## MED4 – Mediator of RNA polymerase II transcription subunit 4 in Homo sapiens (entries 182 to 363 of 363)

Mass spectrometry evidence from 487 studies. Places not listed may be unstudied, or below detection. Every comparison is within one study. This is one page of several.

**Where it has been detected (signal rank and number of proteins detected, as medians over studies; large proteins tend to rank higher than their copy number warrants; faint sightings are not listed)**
BE(2)-C cells: no. 4100 of 7400 (1 study)
SNU-C5 cells: no. 4200 of 8000 (1 study)
pluripotent stem cells: no. 3600 of 5600 (1 study)
HFFF-TERT fibroblasts (Homo sapiens with Human betaherpesvirus 5): no. 4200 of 7800 (1 study)
SK-MEL-147 cells: no. 4300 of 8000 (1 study)
A549 cells (Homo sapiens with Influenza B virus): no. 3500 of 5300 (1 study)
peripheral blood mononuclear cells: no. 3700 of 5900 (2 studies, 3300 to 4100)
Caco-2 cells (Homo sapiens with Severe acute respiratory syndrome coronavirus 2): no. 3800 of 6100 (2 studies, 3400 to 4200)
NCI-H2030 cells: no. 4300 of 7900 (1 study)
BLM cells: no. 4200 of 7700 (1 study)
A2780 cells: no. 4200 of 7600 (2 studies, 3900 to 4500)
LPS141 cells: no. 4000 of 6600 (1 study)
OPM-2 cells: no. 4400 of 8100 (1 study)
Calu-3 cells: no. 4200 of 7400 (1 study)
GP2d cells: no. 3800 of 6200 (1 study)
1BR3-hTERT cells: no. 4200 of 7400 (1 study)
lung adenocarcinoma cells: no. 4100 of 7100 (2 studies, 2400 to 5800)
kidney tubular epithelial cells: no. 4700 of 9200 (1 study)
THP-1 cells (Homo sapiens with Semliki Forest virus): no. 3400 of 4900 (1 study)
MDA-MB-231-LM2 cells: no. 3700 of 5600 (1 study)
cerebral organoids: no. 4200 of 7200 (4 studies, 3700 to 4800)
cholangiocytes: no. 4300 of 7500 (1 study)
medulloblastoma: no. 4300 of 7700 (2 studies, 3900 to 4800)
DAOY cells: no. 4100 of 7000 (1 study)
EOL-1 cells: no. 3800 of 5900 (1 study)
293T cells: no. 4300 of 7600 (1 study)
NCI-H1975 cells: no. 4400 of 7900 (1 study)
LP-1 cells: no. 4500 of 8100 (1 study)
pancreatic cancer cells: no. 3900 of 6300 (3 studies, 2700 to 5400)
K029A cells: no. 4100 of 6600 (1 study)
ovarian clear cell carcinoma cells: no. 3900 of 6100 (1 study)
PL-21 cells: no. 3800 of 5700 (1 study)
LNCaP cells: no. 4700 of 8800 (1 study)
A549-ACE2 cells: no. 3800 of 5700 (3 studies, 3200 to 4300)
JJN-3 cells: no. 4600 of 8400 (1 study)
293T cells (Homo sapiens with Severe acute respiratory syndrome coronavirus 2): no. 4400 of 7600 (1 study)
gastric cancer cell lines: no. 4400 of 7500 (1 study)
organotypic epidermis: no. 4100 of 6700 (1 study)
umbilical vein endothelial cells: no. 4100 of 6500 (1 study)
UT-7 cells: no. 3900 of 5900 (1 study)
LGG275 astrocytoma cells: no. 3700 of 5300 (1 study)
MD55A3 cells: no. 4500 of 7700 (1 study)
CD34+ hematopoietic stem/progenitor cells: no. 4200 of 7000 (1 study)
luminal progenitor cells: no. 3900 of 5800 (1 study)
A549-ACE2 cells (Homo sapiens with Severe acute respiratory syndrome-related coronavirus): no. 3900 of 5700 (1 study)
WM239A cells: no. 4300 of 7200 (1 study)
NB4 cells: no. 4000 of 6000 (1 study)
PANC-1 cells: no. 4500 of 7800 (3 studies, 3900 to 5100)
H441 cells: no. 4500 of 7700 (2 studies, 4400 to 4600)
HT-29 cells: no. 4700 of 8300 (4 studies, 4000 to 5400)
HFFF2 cells: no. 4200 of 6700 (1 study)
induced neurons: no. 4500 of 7600 (3 studies, 2800 to 6300)
SD-1 cells: no. 3900 of 5700 (1 study)
SNU-423 cells: no. 4200 of 6600 (1 study)
DKFZ-BT66 cells: no. 3900 of 5700 (1 study)
SW620 cells: no. 4500 of 7300 (2 studies)
Calu-3 cells (Homo sapiens with Severe acute respiratory syndrome coronavirus 2): no. 4500 of 7400 (1 study)
MCF10A cells: no. 4400 of 7200 (5 studies, 3400 to 5200)
jejunal mucosa: no. 4200 of 6400 (1 study)
Huh7 cells (Homo sapiens with MERS coronavirus): no. 4300 of 6900 (1 study)
foreskin fibroblasts: no. 4500 of 7200 (1 study)
Huh7 cells (Homo sapiens with Severe acute respiratory syndrome coronavirus 2): no. 4600 of 7600 (1 study)
A549-ACE2 cells (Homo sapiens with Severe acute respiratory syndrome coronavirus 2): no. 4100 of 6000 (2 studies, 3800 to 4400)
SIG-M5 cells: no. 4000 of 5800 (1 study)
SKM-1 cells: no. 4100 of 6000 (1 study)
medulloblastoma tumor: no. 4800 of 8300 (1 study)
microglia: no. 4500 of 7200 (1 study)
RS4;11 cells: no. 4100 of 5800 (1 study)
KG-1a cells: no. 4200 of 6000 (1 study)
Hep3B2.1-7 cells: no. 4400 of 6600 (1 study)
NCI-H1568 cells: no. 4600 of 7200 (1 study)
glioblastoma cells: no. 5000 of 8700 (2 studies, 4900 to 5100)
KG-1 cells: no. 4200 of 6000 (1 study)
osteosarcoma cells: no. 4600 of 7100 (1 study)
SK-MEL-2 cells: no. 4900 of 8000 (1 study)
metastatic pancreatic ductal adenocarcinoma tumor: no. 4600 of 7000 (1 study)
AsPC-1 cells: no. 4500 of 6700 (1 study)
renal proximal tubular epithelial cells: no. 4400 of 6400 (1 study)
fibroblasts (Homo sapiens with human cytomegalovirus): no. 4500 of 6600 (1 study)
MelJuSo cells: no. 4500 of 6700 (1 study)
A549-hACE2 cells (Homo sapiens with Severe acute respiratory syndrome coronavirus 2): no. 4500 of 6700 (1 study)
giant cell tumor of bone cells: no. 4600 of 7000 (1 study)
HUVEC: no. 4900 of 7900 (2 studies, 4200 to 5600)
jejunal enteroids: no. 4500 of 6700 (1 study)
A549-hACE2 cells: no. 4500 of 6700 (1 study)
BJ-5ta cells: no. 4500 of 6400 (1 study)
renal proximal tubular epithelial cells (Homo sapiens with BK polyomavirus): no. 4500 of 6400 (1 study)
VCaP cells: no. 4700 of 7100 (1 study)
LS180 cells: no. 5800 of 11000 (1 study)
RKO cells: no. 4700 of 7000 (3 studies, 1300 to 4700)
retinal pigment epithelium: no. 4700 of 7100 (1 study)
mesangial cells: no. 4600 of 6800 (1 study)
GAMG cells: no. 4600 of 6600 (1 study)
iPSC-derived neuronal cells: no. 4900 of 7600 (1 study)
KM12SM cells: no. 4600 of 6700 (1 study)
MFM223 and MDA-MB-231 cells: no. 4700 of 6900 (1 study)
ARPE-19 cells: no. 5200 of 8300 (1 study)
iPSC-derived retinal pigment epithelium: no. 5000 of 7600 (1 study)
cultured cancer cells: no. 5300 of 8300 (1 study)
iPSC-derived dopaminergic neurons: no. 5400 of 8800 (1 study)
colorectal tumor: no. 5200 of 8000 (2 studies, 4100 to 6300)
ovarian tumor: no. 5500 of 8900 (1 study)
bone marrow mesenchymal stem cells: no. 4900 of 7100 (1 study)
KBM-7 cells: no. 5100 of 7500 (1 study)
breast: no. 5000 of 7300 (1 study)
NCI-H929 cells: no. 5500 of 8500 (1 study)
lung: no. 5900 of 9800 (2 studies, 5300 to 6600)
endothelial colony forming cells: no. 5500 of 8300 (1 study)
lentoid bodies: no. 5700 of 8700 (1 study)
mammary xenograft tumor (Homo sapiens with Mus musculus): no. 5600 of 8100 (1 study)
prefrontal cortex: no. 5800 of 8500 (1 study)
head and neck squamous cell carcinoma tumor: no. 6300 of 9200 (1 study)

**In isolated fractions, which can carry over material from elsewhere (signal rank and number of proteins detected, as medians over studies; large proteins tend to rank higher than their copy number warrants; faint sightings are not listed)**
HEK293T cells, microsomes: no. 890 of 6400 (1 study)
Huh7 cells, nucleus: no. 770 of 4200 (1 study)
BEAS-2B cells, nucleus: no. 780 of 3600 (1 study)
HEK293F cells, nucleus: no. 990 of 5100 (1 study)
MDA-MB-231 cells, nucleus: no. 1100 of 4600 (1 study)
HEK293T cells, REEP5-positive ER membrane vesicles: no. 1000 of 3700 (1 study)
HEK293 cells, chromatin: no. 1200 of 4500 (1 study)
Huh7 cells, cytoplasm: no. 1500 of 5700 (1 study)
HCT116 cells, nucleus: no. 1400 of 4700 (1 study)

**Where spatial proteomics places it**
nucleus: U2OS cells, NCI-H1568 cells, NCI-H1975 cells, NCI-H2009 cells, NCI-H727 cells, Flp-In 293 cells, liver, SGBS adipocytes, iNeurons, CFBE41o- cells

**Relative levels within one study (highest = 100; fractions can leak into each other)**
KYSE-270 cells 100, SU.86.86 cells 77, TT cells 48, COR-L24 cells 43
PH5CH hepatocytes 100, Huh7 cells 78, HLE cells 61, SNU-182 cells 61, down to PLC/PRF/5 cells 34
PH5CH cells 100, PH5CM-LTb1 cells 89, PH5CH-LTm cells 88, Huh7 cells 79, down to PLC/PRF/5 cells 34
fractions of HEK293T cells: microsomes 100, REEP5-positive ER membrane vesicles 56, whole 53
fractions of HEK293T cells: SEC61b-positive ER membrane vesicles 100, microsomes 80, whole 55

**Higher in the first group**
primary human brain astrocytes cultured from healthy cortical tissue; SARS-CoV-2 infection vs mock: 1.3x (n=3)
brain microvessels isolated from post-mortem human cortex; development group (neonates and infants) vs children and adults: 2.9x (n=10)
human CHLA-10 Ewing sarcoma cells with doxycycline-inducible EWSR1-FLI1 shRNA; doxycycline-induced EWSR1-FLI1 knockdown vs untreated: 2x (n=3)
mitochondria isolated from human HEK293 cells; MG132 vs untreated, in wild type: 1.6x (n=3)
human HFFF-TERT fibroblasts; MG132 (from 2 h after infection) vs no MG132, in vaccinia virus infection at 12 h: 1.5x (n=3)
human induced pluripotent stem cells 201B7 vs human dermal fibroblasts HDF1388 in culture; iPSC 201B7 vs parental dermal fibroblasts: 1.7x (n=3)
in vitro differentiated human SGBS adipocytes; 10 µM TBBPS vs DMSO (8 days): 1.7x (n=4)

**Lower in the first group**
human A549 lung adenocarcinoma cells expressing ACE2 and H2B-mRFP, infected with SARS-CoV-2; MDM2 knockout vs non-targeting control, both infected with SARS-CoV-2: quantified only in NTC control (n=4)
human acute myeloid leukaemia cells; TGS1 knockdown vs control shRNA: 1.7x (n=3)
human CD4+ T cells infected in vitro with wild-type HIV-1; tazemetostat vs DMSO, wild-type HIV-1 infection: 2.4x (n=6)
cultured human cancer cells carrying mutant p53 R273H; p53 and p62 double knockdown vs control shRNA: 1.9x (n=2)
human HEK293 cells; MRPS27 knockout vs wild type: 1.8x (n=4)
induced hepatocytes differentiated from human iPSCs in culture vs human induced pluripotent stem cells; induced hepatocytes vs iPSCs, both control: 1.7x (n=5)
human hiPSC-derived Ngn2-induced neurons vs human hiPSCs; Ngn2-induced neurons (18 days) vs hiPSCs: 3.7x (n=2)
human iPSC-derived cells carrying doxycycline-inducible NGN2, cultured feeder-free; day 7 of neuronal induction vs undifferentiated iPSCs: 1.7x (n=3)
human iPSC-derived cells carrying doxycycline-inducible NGN2, cultured feeder-free; day 14 of neuronal induction vs undifferentiated iPSCs: 1.9x (n=3)
human KOLF2.1J iPSCs differentiated into neurons in culture; day 10 of neuronal differentiation vs undifferentiated iPSCs: 1.8x (n=5)
human KOLF2.1J iPSCs differentiated into neurons in culture; day 14 of neuronal differentiation vs undifferentiated iPSCs: 2.4x (n=5)
human KOLF2.1J iPSCs differentiated into neurons in culture; day 21 of neuronal differentiation vs undifferentiated iPSCs: 2.9x (n=5)
human KOLF2.1J iPSCs differentiated into neurons in culture; day 28 of neuronal differentiation vs undifferentiated iPSCs: 5.7x (n=5)
human Ff-I01 iPSCs differentiated into hepatocyte-like cells in 2D culture; day 13 of differentiation vs day 0 iPSCs: 1.3x (n=3)
human Ff-I01 iPSCs differentiated into hepatocyte-like cells in 2D culture; day 17 of differentiation vs day 0 iPSCs: 1.5x (n=2)
human Ff-I01 iPSCs differentiated into hepatocyte-like cells in 2D culture; day 21 of differentiation vs day 0 iPSCs: 2x (n=3)
chromatin fraction of human MED14-dTAG KBM7 cells; dTAG treatment (MED14 degradation) vs untreated: 2.9x (n=3)
human MDA-MB-231 breast cancer cells; palbociclib (7 days) vs DMSO, in serum-containing medium: 1.6x (n=2)
human MDA-MB-231 breast cancer cells; palbociclib (7 days) vs DMSO, serum-free medium for the last 24 h: 1.5x (n=3)
pancreatic cells differentiated in vitro from human embryonic stem cell line HUES8; day 59 duct-like organoids vs day 13 pancreatic progenitors: 1.4x (n=3)
human ReNcell neural stem cells differentiated into neurons; day 18 vs day 0 of neuronal induction, 2D culture: 1.4x (n=2)
human RWPE-1 benign prostate epithelial cells; KSFM vs MEM culture medium in RWPE-1 cells: 3.1x (n=3)
human SH-SY5Y neuroblastoma cells; retinoic acid in 10% FBS for 6 days vs undifferentiated: 1.9x (n=3)

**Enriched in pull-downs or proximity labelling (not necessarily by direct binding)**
anti-FLAG pull-downs from human CHLA-266 atypical teratoid rhabdoid tumor cells; 3xFLAG-AMBRA1 pull-down vs 3xFLAG alone, both with pevonedistat: 2.7x (n=5)
streptavidin pull-downs of biotinylated proteins from human cells with doxycycline-inducible TurboID fusions; RAF1 catalytic domain-TurboID vs GFP-TurboID, both in full medium: 2.1x (n=3)
streptavidin pull-downs of biotinylated proteins from human cells with doxycycline-inducible TurboID fusions; RAF1 catalytic domain-TurboID vs GFP-TurboID, both serum starved for 20 h: 2.2x (n=3)
streptavidin pull-downs of biotinylated proteins from human cells with doxycycline-inducible TurboID fusions; RAF1 catalytic domain-TurboID vs GFP-TurboID, both amino acid starved for 30 min: 2.9x (n=3)
anti-HA pull-downs from human cultured cells arrested in mitosis with nocodazole and treated with BI-2536; PLK1-3HA pull-down vs control pull-down: 6.3x (n=6)
BioID streptavidin pull-downs of BirA*-GR from human Flp-In T-REx 293 cells vs streptavidin pull-downs of BirA* control from human Flp-In T-REx 293 cells; BirA*-GR pull-down vs BirA* alone, both with dexamethasone: 940x (n=2)
chromatin immunoprecipitates from doxycycline-induced human H9-TCF7L1 embryonic stem cells; anti-FLAG (FLAG-TCF7L1) pull-down vs IgG control: quantified only in FLAG-TCF7L1 (n=3)
streptavidin pull-downs from human HCT116 cells; base-edited endogenous p53-BirA* fusion vs uncut T2A-BirA* cells (no guide RNA): 2.3x (n=3)
anti-FLAG pull-downs from human HEK293T cells; FLAG-GABARAPL1 pull-down vs control: quantified only in GABARAPL1 WT (n=2)
anti-FLAG pull-downs from human HEK293T cells expressing dCas9 and a CXCR4-targeting gRNA; MCP-BEL1-VP16x2 pull-down vs unfused MCP pull-down: quantified only in BEL1-VP16x2 (n=4)
anti-FLAG pull-downs from human HEK293T cells expressing dCas9 and a CXCR4-targeting gRNA; MCP-VP16x2-BEL1 pull-down vs unfused MCP pull-down: quantified only in VP16x2-BEL1 (n=4)
anti-IgG, anti-CXXC1 and anti-SETD1 immunoprecipitations from human multiple myeloma cells; CXXC1 pull-down vs IgG control: quantified only in CXXC1 IP (n=4)
immunoprecipitates from human TEX cells; anti-CDK8 pull-down vs control IgG: quantified only in CDK8 DMSO (n=3)
BioID proximity-labelled proteins from human T-REx HEK293 cells; NS5 BioID vs negative control: 10x (n=4)
anti-HA pull-downs of the chromatin fraction from human U2OS SPT6-AID cells; HA-RPB3 pull-down vs untagged control pull-down: quantified only in HA-RPB3 control (n=3)
streptavidin pull-downs of biotinylated proteins from human U87-MG cells expressing doxycycline-induced MX2 constructs with TurboID; MX2-TurboID fusion vs TurboID released from MX2 (T2A control), both infected with HSV-1: 6.8x (n=4)

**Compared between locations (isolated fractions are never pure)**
Homo sapiens CD4+ T cells; nucleus vs cytosol, resting cells: 3.7x higher (n=3)
cortical brain tissue of healthy adult humans; isolated cerebral vessels vs bulk cortical tissue: 3.8x higher (n=4)
Homo sapiens cultured cells; nucleus vs cytoplasm in mock-infected cells: 16x higher (n=4)
Homo sapiens foreskin fibroblasts; nuclear vs cytoplasmic fraction, mock-infected: 10x higher (n=3)
Homo sapiens HEK293F cells; nuclear fraction vs cytoplasmic fraction: 13x higher (n=4)
human HEK293T cells expressing cleavable epitope-tagged REEP5; microsomes vs cell lysate: 1.7x higher (n=3)
human HEK293T cells expressing cleavable epitope-tagged SEC61b; microsomes vs cell lysate: 1.4x higher (n=3)
Homo sapiens; HepG2 cells vs PH5CH hepatocytes: 2.1x lower (n=3)

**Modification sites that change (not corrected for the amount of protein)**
K55 acetylation (Q9NPJ6): human HAP1 cells; HDAC3 knockout with catalytically inactive HDAC3 vs wild type: 1.5x higher (n=3)